Saccharomyces cerevisiae LYS4 Homoaconitase, mitochondrial

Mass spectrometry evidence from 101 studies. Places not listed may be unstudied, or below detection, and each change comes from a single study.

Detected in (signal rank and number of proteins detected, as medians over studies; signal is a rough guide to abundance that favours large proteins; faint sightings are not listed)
  cultured cells [no. 640 of 3000 (85 studies, middle half 420 to 1000)]

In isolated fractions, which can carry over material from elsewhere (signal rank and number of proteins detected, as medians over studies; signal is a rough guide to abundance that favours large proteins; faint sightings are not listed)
  cultured cells, mitochondria [no. 180 of 2600 (7 studies, 120 to 730)]
  cultured cells, 3,000 g pellet [no. 320 of 3900 (1 study)]
  cultured cells, 1,000 g pellet [no. 350 of 3900 (1 study)]
  cultured cells, vacuoles [no. 260 of 2100 (1 study)]
  cultured cells, nucleus [no. 400 of 3300 (1 study)]
  cultured cells, soluble fraction [no. 440 of 2700 (3 studies, 440 to 550)]
  cultured cells, ribosomes [no. 380 of 1900 (1 study)]
  cultured cells, 6,000 g pellet [no. 800 of 4000 (1 study)]
  cultured cells, vacuolar membrane [no. 650 of 2600 (1 study)]
  cultured cells, chromatin [no. 870 of 4600 (1 study)]

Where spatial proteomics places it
  mitochondrion [yeast cells]

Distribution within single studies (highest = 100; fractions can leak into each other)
  fractions of cultured cells: whole 100, crude membranes 38, ER membranes, Rtn1 immunoisolation 23, carbonate-washed membranes 18
  fractions of cultured cells: 3,000 g pellet 100, 1,000 g pellet 84, 6,000 g pellet 25, 12,000 g pellet 1

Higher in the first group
  Saccharomyces cerevisiae cells | 30 min recovery vs YPE growth, wild type | 1.5x (n=3)
  Saccharomyces cerevisiae cells | 2 h recovery vs YPE growth, wild type | 2x (n=3)
  Saccharomyces cerevisiae W303-derived yeast cells | pho81 deletion vs wild type, both under phosphate starvation | 1.7x (n=3)
  Saccharomyces cerevisiae W303-derived yeast cells | atg13 pho81 double deletion vs wild type, both under phosphate starvation | 1.5x (n=3)
  clarified lysate of Saccharomyces cerevisiae BY4742 cells from log-phase culture | desiccated and rehydrated soluble fraction vs total lysate | 1.5x (n=3)

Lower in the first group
  wild-type Saccharomyces cerevisiae cells grown in SCD medium | tunicamycin (4 h) vs untreated | 2.4x (n=4)
  wild-type Saccharomyces cerevisiae cells grown in SCD medium | tunicamycin (4 h) vs untreated, in rpn4 deletion cells | 1.5x (n=4)
  Saccharomyces cerevisiae chemostat cultures at dilution rate 0.2 per hour | nitrogen limitation (C/N 30) vs carbon limitation | 1.5x (n=2)
  Saccharomyces cerevisiae chemostat cultures at dilution rate 0.2 per hour | nitrogen limitation (C/N 50) vs carbon limitation | 1.7x (n=2)
  glucose-limited chemostat cultures of Saccharomyces cerevisiae CEN.PK113-7D | two-compartment scale-down system with glucose gradients vs single well-mixed chemostat | 1.8x (n=18)
  Saccharomyces cerevisiae bioethanol strain Ethanol Red grown in anaerobic glucose-limited chemostats | 12 °C vs 30 °C | 2.6x (n=3)
  Saccharomyces cerevisiae cells grown in synthetic complete glucose medium | ups1Δ vs wild type | 1.6x (n=4)
  Saccharomyces cerevisiae BY4741 yeast cells | spe1 deletion vs wild type, both under 6 h nitrogen starvation | 2.2x (n=4)
  high-speed sedimentation fractions of cross-linked lysate of Saccharomyces cerevisiae cells expressing Myc-tagged Tpk3 | heat stress (39 C) vs unstressed, supernatant fraction | 1.5x (n=3)
  whole-cell homogenate of Saccharomyces cerevisiae (strain SSY122) cells grown in SCD medium | 8 mM DTT (2 h) vs untreated | 1.7x (n=3)
  whole-cell homogenate of Saccharomyces cerevisiae (strain SSY122) cells grown in SCD medium | 2 ug/ml tunicamycin (3 h) vs untreated | 1.5x (n=3)
  whole cells of Saccharomyces cerevisiae strain BY4741 | oleate vs glucose as carbon source | 3.4x (n=4)
  mitochondria isolated from Saccharomyces cerevisiae YPH499 cells | 37 °C vs 23 °C in wild type | 1.9x (n=4)

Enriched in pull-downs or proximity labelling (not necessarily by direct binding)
  streptavidin pull-downs of biotinylated proteins from isolated mitochondria of Saccharomyces cerevisiae | intermembrane space APEX vs no APEX, wild type | 6.2x (n=4)

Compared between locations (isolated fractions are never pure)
  high-speed sedimentation fractions of cross-linked lysate of Saccharomyces cerevisiae cells expressing Myc-tagged Tpk3 | pellet vs supernatant fraction, unstressed | 7.4x lower (n=3)
  Saccharomyces cerevisiae cells expressing Elo3 bait grown in SCD complete medium | Elo3-isolated ER membranes vs whole cell lysate | 2.3x lower (n=3)
  Saccharomyces cerevisiae cells expressing Rtn1 bait grown in SCD complete medium | Rtn1-isolated ER membranes vs whole cell lysate | 2.8x lower (n=3)